Title: Bacillus subtilis trpC (Indole-3-glycerol phosphate synthase) [P03964]

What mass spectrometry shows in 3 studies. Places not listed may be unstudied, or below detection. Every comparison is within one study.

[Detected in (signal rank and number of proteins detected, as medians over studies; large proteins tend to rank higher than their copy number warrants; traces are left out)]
pellicle biofilm — rank 330 of 2500 (1 study)

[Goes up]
Bacillus subtilis 168 cells grown in LB; transition phase vs late exponential phase, ymcA deletion: quantified only in ΔymcA transition (n=4)

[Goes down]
cytosolic proteins of Bacillus subtilis 168 trp+ grown in Belitsky minimal medium; 1 mM diamide for 1 h vs untreated control: 5.4x (n=3)
pellicle biofilm of Bacillus subtilis NCIB 3610; 20 h vs 8 h of biofilm growth: 1.9x (n=3)
pellicle biofilm of Bacillus subtilis NCIB 3610; 32 h vs 8 h of biofilm growth: 1.8x (n=3)